RPS10 (Ribosomal protein S10) in Equus caballus [A0A9L0SJ19]

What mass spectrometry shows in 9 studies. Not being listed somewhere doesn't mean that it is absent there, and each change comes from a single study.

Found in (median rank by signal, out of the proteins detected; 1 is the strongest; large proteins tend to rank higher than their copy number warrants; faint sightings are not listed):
articular cartilage	rank 480 of 3000 (1 study)
myofibroblasts	rank 540 of 3200 (1 study)
superficial digital flexor tendon	rank 780 of 4600 (1 study)
endometrium	rank 540 of 2000 (1 study)
common digital extensor tendon	rank 850 of 3800 (1 study)
deep digital flexor tendon	rank 870 of 3900 (1 study)
yolk sac fluid	rank 410 of 660 (1 study)
left ventricle	rank 980 of 3600 (2 studies, 810 to 1100)
dental pulp	rank 490 of 880 (1 study)
right atrium	rank 1200 of 3900 (2 studies, 1000 to 1400)
right ventricle	rank 1300 of 4600 (1 study)
left atrium	rank 1200 of 3100 (3 studies, 800 to 1400)